Remodeling and spacing factor 1 (RSF1) in Gallus gallus

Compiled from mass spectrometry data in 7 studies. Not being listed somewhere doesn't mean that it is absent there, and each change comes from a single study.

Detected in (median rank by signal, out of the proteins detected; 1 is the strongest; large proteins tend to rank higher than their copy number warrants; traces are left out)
* bursa of Fabricius (Gallus gallus with Reticuloendotheliosis virus); #1400 of 5600 (1 study)
* chondrogenic micromass culture; #2100 of 5900 (1 study)
* DT40 cells; #2400 of 5100 (2 studies, 1900 to 2900)
* brain; #3600 of 6300 (1 study)

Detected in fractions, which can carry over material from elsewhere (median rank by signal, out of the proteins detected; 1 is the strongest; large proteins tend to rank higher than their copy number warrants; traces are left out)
* DT40 cells, chromatin; #820 of 4200 (1 study)

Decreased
* chondrogenic micromass cultures from chicken embryonic limb bud chondroprogenitor cells | day 15 vs day 1 of chondrogenic culture | 3.7x (n=3)
* chondrogenic micromass cultures from chicken embryonic limb bud chondroprogenitor cells | day 6 vs day 1 of chondrogenic culture | 2.1x (n=3)

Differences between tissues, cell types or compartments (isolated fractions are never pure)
* Gallus gallus embryo cells | migrasomes (collagen) vs cell body | 1.6x lower (n=3)

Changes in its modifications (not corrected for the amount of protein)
* S628 phosphorylation (A0A1D5P927): chicken embryos (blastoderm) | 4 h incubation at 37.8 °C vs diapause | 1.4x higher (n=3)